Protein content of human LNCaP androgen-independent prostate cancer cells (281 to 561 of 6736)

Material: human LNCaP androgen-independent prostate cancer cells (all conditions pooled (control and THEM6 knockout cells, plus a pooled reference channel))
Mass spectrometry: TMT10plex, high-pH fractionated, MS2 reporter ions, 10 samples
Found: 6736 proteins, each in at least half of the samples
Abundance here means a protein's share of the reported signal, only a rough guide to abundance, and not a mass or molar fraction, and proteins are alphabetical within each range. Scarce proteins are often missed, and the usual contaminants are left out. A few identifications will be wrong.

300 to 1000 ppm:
Symbol	Accession	Protein name
ACIN1	Q9UKV3	Apoptotic chromatin condensation inducer in the nucleus
ACSL1	P33121	Long-chain-fatty-acid--CoA ligase 1
ACTN1	P12814	Alpha-actinin-1
ADAR	P55265	Double-stranded RNA-specific adenosine deaminase
AFG3L2	Q9Y4W6	Mitochondrial inner membrane m-AAA protease component AFG3L2
AKR1A1	P14550	Aldo-keto reductase family 1 member A1
ALDH18A1	P54886	Delta-1-pyrroline-5-carboxylate synthase
ALDH9A1	P49189	4-trimethylaminobutyraldehyde dehydrogenase
ANP32B	Q92688	Acidic leucine-rich nuclear phosphoprotein 32 family member B
ANXA7	P20073	Annexin A7
AP1B1	Q10567	AP-1 complex subunit beta-1
APEH	P13798	Acylamino-acid-releasing enzyme
APEX1	P27695	DNA repair nuclease/redox regulator APEX1
API5	Q9BZZ5	Apoptosis inhibitor 5
ARCN1	P48444	Coatomer subunit delta
ARF1/ARF3	P84077	ADP-ribosylation factor 1
ARHGDIA	P52565	Rho GDP-dissociation inhibitor 1
ASNS	P08243	Asparagine synthetase [glutamine-hydrolyzing]
ATAD3A	Q9NVI7	ATPase family AAA domain-containing protein 3A
ATP1A1	P05023	Sodium/potassium-transporting ATPase subunit alpha-1
ATP2A2	P16615	Sarcoplasmic/endoplasmic reticulum calcium ATPase 2
ATP5F1C	P36542	ATP synthase F(1) complex subunit gamma, mitochondrial
ATP5PO	P48047	ATP synthase peripheral stalk subunit OSCP, mitochondrial
BAZ1B	Q9UIG0	Tyrosine-protein kinase BAZ1B
BCLAF1	Q9NYF8	Bcl-2-associated transcription factor 1
BSG	P35613	Basigin
CACYBP	Q9HB71	Calcyclin-binding protein
CALU	O43852	Calumenin
CAPRIN1	Q14444	Caprin-1
CAPZB	P47756	F-actin-capping protein subunit beta
CAT	P04040	Catalase
CBX3	Q13185	Chromobox protein homolog 3
CDH1	P12830	Cadherin-1
CDK1	P06493	Cyclin-dependent kinase 1
CKAP5	Q14008	Cytoskeleton-associated protein 5
CKMT1A	P12532	Creatine kinase U-type, mitochondrial
CLUH	O75153	Clustered mitochondria protein homolog
CNDP2	Q96KP4	Cytosolic non-specific dipeptidase
CNOT1	A5YKK6	CCR4-NOT transcription complex subunit 1
COMT	P21964	Catechol O-methyltransferase
COPA	P53621	Coatomer subunit alpha
COPB1	P53618	Coatomer subunit beta
COPB2	P35606	Coatomer subunit beta'
COPG1	Q9Y678	Coatomer subunit gamma-1
COPS4	Q9BT78	COP9 signalosome complex subunit 4
CSDE1	O75534	Cold shock domain-containing protein E1
CSTB	P04080	Cystatin-B
CTNNB1	P35222	Catenin beta-1
CTNND1	O60716	Catenin delta-1
CTSD	P07339	Cathepsin D
CTTN	Q14247	Src substrate cortactin
CYC1	P08574	Cytochrome c1, heme protein, mitochondrial
DARS1	P14868	Aspartate--tRNA ligase, cytoplasmic
DDB1	Q16531	DNA damage-binding protein 1
DDOST	P39656	Dolichyl-diphosphooligosaccharide--protein glycosyltransferase 48 kDa subunit
DDX1	Q92499	ATP-dependent RNA helicase DDX1
DDX21	Q9NR30	Nucleolar RNA helicase 2
DDX3X/DDX3Y	O00571	ATP-dependent RNA helicase DDX3X
DDX46	Q7L014	Probable ATP-dependent RNA helicase DDX46
DEK	P35659	Protein DEK
DHX15	O43143	ATP-dependent RNA helicase DHX15
DNAJB1	P25685	DnaJ homolog subfamily B member 1
DNAJC8	O75937	DnaJ homolog subfamily C member 8
EDF1	O60869	Endothelial differentiation-related factor 1
EEA1	Q15075	Early endosome antigen 1
EIF2S1	P05198	Eukaryotic translation initiation factor 2 subunit 1
EIF2S3/EIF2S3B	P41091	Eukaryotic translation initiation factor 2 subunit 3
EIF3G	O75821	Eukaryotic translation initiation factor 3 subunit G
EIF3L	Q9Y262	Eukaryotic translation initiation factor 3 subunit L
EIF4G2	P78344	Eukaryotic translation initiation factor 4 gamma 2
EIF5A/EIF5AL1	P63241	Eukaryotic translation initiation factor 5A-1
EIF5B	O60841	Eukaryotic translation initiation factor 5B
ELAVL1	Q15717	ELAV-like protein 1
EPPK1	P58107	Epiplakin
ERLIN2	O94905	Erlin-2
ERP29	P30040	Endoplasmic reticulum resident protein 29
ETFA	P13804	Electron transfer flavoprotein subunit alpha, mitochondrial
ETFB	P38117	Electron transfer flavoprotein subunit beta
EZR	P15311	Ezrin
FARSB	Q9NSD9	Phenylalanine--tRNA ligase beta subunit
FBL	P22087	rRNA 2'-O-methyltransferase fibrillarin
FDPS	P14324	Farnesyl pyrophosphate synthase
FKBP3	Q00688	Peptidyl-prolyl cis-trans isomerase FKBP3
FMC1/LUC7L2	Q96HJ9	Protein FMC1 homolog
FUBP1	Q96AE4	Far upstream element-binding protein 1
FYCO1	Q9BQS8	FYVE and coiled-coil domain-containing protein 1
GARS1	P41250	Glycine--tRNA ligase
GDI2	P50395	Rab GDP dissociation inhibitor beta
GGCT	O75223	Gamma-glutamylcyclotransferase
GOLGB1	Q14789	Golgin subfamily B member 1
GOT1	P17174	Aspartate aminotransferase, cytoplasmic
GSPT1	P15170	Eukaryotic peptide chain release factor GTP-binding subunit ERF3A
GSR	P00390	Glutathione reductase, mitochondrial
GSS	P48637	Glutathione synthetase
GTF2I	P78347	General transcription factor II-I
HARS1	P12081	Histidine--tRNA ligase, cytoplasmic
HK1	P19367	Hexokinase-1
HMGN5	P82970	High mobility group nucleosome-binding domain-containing protein 5
HNRNPA3	P51991	Heterogeneous nuclear ribonucleoprotein A3
HNRNPDL	O14979	Heterogeneous nuclear ribonucleoprotein D-like
HNRNPL	P14866	Heterogeneous nuclear ribonucleoprotein L
HSD17B4	P51659	Peroxisomal multifunctional enzyme type 2
HUWE1	Q7Z6Z7	E3 ubiquitin-protein ligase HUWE1
IARS1	P41252	Isoleucine--tRNA ligase, cytoplasmic
IDH2	P48735	Isocitrate dehydrogenase [NADP], mitochondrial
IQGAP1	P46940	Ras GTPase-activating-like protein IQGAP1
KARS1	Q15046	Lysine--tRNA ligase
KIF5B	P33176	Kinesin-1 heavy chain
KTN1	Q86UP2	Kinectin
LARP1	Q6PKG0	La-related protein 1
LASP1	Q14847	LIM and SH3 domain protein 1
LIMCH1	Q9UPQ0	LIM and calponin homology domains-containing protein 1
LRRFIP1	Q32MZ4	Leucine-rich repeat flightless-interacting protein 1
MACF1	Q9UPN3	Microtubule-actin cross-linking factor 1, isoforms 1/2/3/4/5
MAOA	P21397	Amine oxidase [flavin-containing] A
MAPRE1	Q15691	Microtubule-associated protein RP/EB family member 1
MARCKS	P29966	Myristoylated alanine-rich C-kinase substrate
MARCKSL1	P49006	MARCKS-related protein
MARS1	P56192	Methionine--tRNA ligase, cytoplasmic
MCM2	P49736	DNA replication licensing factor MCM2
MCM3	P25205	DNA replication licensing factor MCM3
MCM4	P33991	DNA replication licensing factor MCM4
MCM5	P33992	DNA replication licensing factor MCM5
MME	P08473	Neprilysin
MTDH	Q86UE4	Protein LYRIC
MYBBP1A	Q9BQG0	Myb-binding protein 1A
MYO1C	O00159	Unconventional myosin-Ic
NCAPD2	Q15021	Condensin complex subunit 1
NHERF1	O14745	Na(+)/H(+) exchange regulatory cofactor NHE-RF1
NPEPPS	P55786	Puromycin-sensitive aminopeptidase
NSF	P46459	Vesicle-fusing ATPase
NUCB2	P80303	Nucleobindin-2
NUCKS1	Q9H1E3	Nuclear ubiquitous casein and cyclin-dependent kinase substrate 1
NUDC	Q9Y266	Nuclear migration protein nudC
NUP205	Q92621	Nuclear pore complex protein Nup205
NUP93	Q8N1F7	Nuclear pore complex protein Nup93
OLA1	Q9NTK5	Obg-like ATPase 1
PBRM1	Q86U86	Protein polybromo-1
PCBD1	P61457	Pterin-4-alpha-carbinolamine dehydratase
PCNA	P12004	Proliferating cell nuclear antigen
PDAP1	Q13442	28 kDa heat- and acid-stable phosphoprotein
PDCD5	O14737	Programmed cell death protein 5
PDS5B	Q9NTI5	Sister chromatid cohesion protein PDS5 homolog B
PFKL	P17858	ATP-dependent 6-phosphofructokinase, liver type
PGAM1	P18669	Phosphoglycerate mutase 1
PGM2	Q96G03	Phosphopentomutase
PHB1	P35232	Prohibitin 1
PHPT1	Q9NRX4	14 kDa phosphohistidine phosphatase
PLIN3	O60664	Perilipin-3
PPA1	Q15181	Inorganic pyrophosphatase
PPP2R1A	P30153	Serine/threonine-protein phosphatase 2A 65 kDa regulatory subunit A alpha isoform
PPP2R2A	P63151	Serine/threonine-protein phosphatase 2A 55 kDa regulatory subunit B alpha isoform
PPP3CA	Q08209	Protein phosphatase 3 catalytic subunit alpha
PRDX3	P30048	Thioredoxin-dependent peroxide reductase, mitochondrial
PRDX5	P30044	Peroxiredoxin-5, mitochondrial
PRKCSH	P14314	Glucosidase 2 subunit beta
PRPF8	Q6P2Q9	Pre-mRNA-processing-splicing factor 8
PSAT1	Q9Y617	Phosphoserine aminotransferase
PSMA1	P25786	Proteasome subunit alpha type-1
PSMA4	P25789	Proteasome subunit alpha type-4
PSMB5	P28074	Proteasome subunit beta type-5
PSMC2	P35998	26S proteasome regulatory subunit 7
PSMD10	O75832	26S proteasome non-ATPase regulatory subunit 10
PSMD11	O00231	26S proteasome non-ATPase regulatory subunit 11
PSMD13	Q9UNM6	26S proteasome non-ATPase regulatory subunit 13
PSMD2	Q13200	26S proteasome non-ATPase regulatory subunit 2
PSME1	Q06323	Proteasome activator complex subunit 1
PUF60	Q9UHX1	Poly(U)-binding-splicing factor PUF60
PYGB	P11216	Glycogen phosphorylase, brain form
QARS1	P47897	Glutamine--tRNA ligase
RAD23B	P54727	UV excision repair protein RAD23 homolog B
RALY	Q9UKM9	RNA-binding protein Raly
RBBP7	Q16576	Histone-binding protein RBBP7
RBM14	Q96PK6	RNA-binding protein 14
RCN1	Q15293	Reticulocalbin-1
RO60	P10155	RNA-binding protein RO60
RPA1	P27694	Replication protein A 70 kDa DNA-binding subunit
RPL14	P50914	Large ribosomal subunit protein eL14
RPL17	P18621	Large ribosomal subunit protein uL22
RPL18	Q07020	Large ribosomal subunit protein eL18
RPL18A	Q02543	Large ribosomal subunit protein eL20
RPL22L1	Q6P5R6	Ribosomal protein eL22-like
RPL26	P61254	Large ribosomal subunit protein uL24
RPL27A	P46776	Large ribosomal subunit protein uL15
RPL29	P47914	Large ribosomal subunit protein eL29
RPL32	P62910	Large ribosomal subunit protein eL32
RPL34	P49207	Large ribosomal subunit protein eL34
RPL36A	P83881	Large ribosomal subunit protein eL42
RPS15A	P62244	Small ribosomal subunit protein uS8
RPS17	P08708	Small ribosomal subunit protein eS17
RPS21	P63220	Small ribosomal subunit protein eS21
RPS29	P62273	Small ribosomal subunit protein uS14
RPS5	P46782	Small ribosomal subunit protein uS7
RUVBL2	Q9Y230	RuvB-like 2
S100A11	P31949	Protein S100-A11
SAFB	Q15424	Scaffold attachment factor B1
SCP2	P22307	Sterol carrier protein 2
SEPTIN9	Q9UHD8	Septin-9
SF3A3	Q12874	Splicing factor 3A subunit 3
SF3B1	O75533	Splicing factor 3B subunit 1
SF3B2	Q13435	Splicing factor 3B subunit 2
SF3B3	Q15393	Splicing factor 3B subunit 3
SFN	P31947	14-3-3 protein sigma
SH3GL1	Q99961	Endophilin-A2
SMARCA5	O60264	SWI/SNF-related matrix-associated actin-dependent regulator of chromatin subfamily A member 5
SMARCC2	Q8TAQ2	SWI/SNF complex subunit SMARCC2
SMCHD1	A6NHR9	Structural maintenance of chromosomes flexible hinge domain-containing protein 1
SNRNP200	O75643	U5 small nuclear ribonucleoprotein 200 kDa helicase
SNRNP70	P08621	U1 small nuclear ribonucleoprotein 70 kDa
SPTAN1	Q13813	Spectrin alpha chain, non-erythrocytic 1
SRP68	Q9UHB9	Signal recognition particle subunit SRP68
SRSF1	Q07955	Serine/arginine-rich splicing factor 1
SRSF2	Q01130	Serine/arginine-rich splicing factor 2
SRSF6	Q13247	Serine/arginine-rich splicing factor 6
SRSF7	Q16629	Serine/arginine-rich splicing factor 7
SSRP1	Q08945	FACT complex subunit SSRP1
ST13/ST13P5/ST13P4	P50502	Hsc70-interacting protein
STT3A	P46977	Dolichyl-diphosphooligosaccharide--protein glycosyltransferase subunit STT3A
SUB1	P53999	Activated RNA polymerase II transcriptional coactivator p15
SYNE2	Q8WXH0	Nesprin-2
TAF15	Q92804	TATA-binding protein-associated factor 2N
TARS1	P26639	Threonine--tRNA ligase 1, cytoplasmic
TCOF1	Q13428	Treacle protein
THRAP3	Q9Y2W1	Thyroid hormone receptor-associated protein 3
TLN2	Q9Y4G6	Talin-2
TMED10	P49755	Transmembrane emp24 domain-containing protein 10
TMPO	P42166	Lamina-associated polypeptide 2, isoform alpha
TNPO1	Q92973	Transportin-1
TOP2B	Q02880	DNA topoisomerase 2-beta
TRAP1	Q12931	Heat shock protein 75 kDa, mitochondrial
TRIP11	Q15643	Thyroid receptor-interacting protein 11
TTYH2	Q9BSA4	Protein tweety homolog 2
U2SURP	O15042	U2 snRNP-associated SURP motif-containing protein
UBAP2L	Q14157	Ubiquitin-associated protein 2-like
UBE2L3/UBE2L5	P68036	Ubiquitin-conjugating enzyme E2 L3
UBR4	Q5T4S7	E3 ubiquitin-protein ligase UBR4
UPF1	Q92900	Regulator of nonsense transcripts 1
UQCRC2	P22695	Cytochrome b-c1 complex subunit 2, mitochondrial
UQCRFS1/UQCRFS1P1	P47985	Cytochrome b-c1 complex subunit Rieske, mitochondrial
USO1	O60763	General vesicular transport factor p115
VDAC3	Q9Y277	Non-selective voltage-gated ion channel VDAC3
WDR1	O75083	WD repeat-containing protein 1
YWHAG	P61981	14-3-3 protein gamma
ZNF598	Q86UK7	E3 ubiquitin-protein ligase ZNF598

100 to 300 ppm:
Gene name	Accession	Description
ABCE1	P61221	ATP-binding cassette sub-family E member 1
ACACA	Q13085	Acetyl-CoA carboxylase 1
ACADM	P11310	Medium-chain specific acyl-CoA dehydrogenase, mitochondrial
ARPC2	O15144	Actin-related protein 2/3 complex subunit 2
BROX	Q5VW32	BRO1 domain-containing protein BROX
CAB39	Q9Y376	Calcium-binding protein 39
CALD1	Q05682	Caldesmon
CCAR2	Q8N163	Cell cycle and apoptosis regulator protein 2
CLIC1	O00299	Chloride intracellular channel protein 1
COX4I1	P13073	Cytochrome c oxidase subunit 4 isoform 1, mitochondrial
EEF1A2	Q05639	Elongation factor 1-alpha 2
EIF3B	P55884	Eukaryotic translation initiation factor 3 subunit B
FLII	Q13045	Protein flightless-1 homolog
GART	P22102	Trifunctional purine biosynthetic protein adenosine-3
GSTM3	P21266	Glutathione S-transferase Mu 3
ITPRID2	P28290	Protein ITPRID2
LAP3	P28838	Cytosol aminopeptidase
LARS1	Q9P2J5	Leucine--tRNA ligase, cytoplasmic
MTPN	P58546	Myotrophin
NOP2	P46087	28S rRNA (cytosine(4447)-C(5))-methyltransferase
NOP56	O00567	Nucleolar protein 56
NUP107	P57740	Nuclear pore complex protein Nup107
PRPF6	O94906	Pre-mRNA-processing factor 6
PSMA6	P60900	Proteasome subunit alpha type-6
PSMC6	P62333	26S proteasome regulatory subunit 10B
PSMD3	O43242	26S proteasome non-ATPase regulatory subunit 3
PTPA	Q15257	Serine/threonine-protein phosphatase 2A activator
RAB10	P61026	Ras-related protein Rab-10
RAB11B/RAB11A	Q15907	Ras-related protein Rab-11B
RARS1	P54136	Arginine--tRNA ligase, cytoplasmic
RPL38	P63173	Large ribosomal subunit protein eL38
RPS23	P62266	Small ribosomal subunit protein uS12
SRP14	P37108	Signal recognition particle 14 kDa protein
TIMM44	O43615	Mitochondrial import inner membrane translocase subunit TIM44
TOMM70	O94826	Mitochondrial import receptor subunit TOM70
TRRAP	Q9Y4A5	Transformation/transcription domain-associated protein
USP54	Q70EL1	Ubiquitin carboxyl-terminal hydrolase 54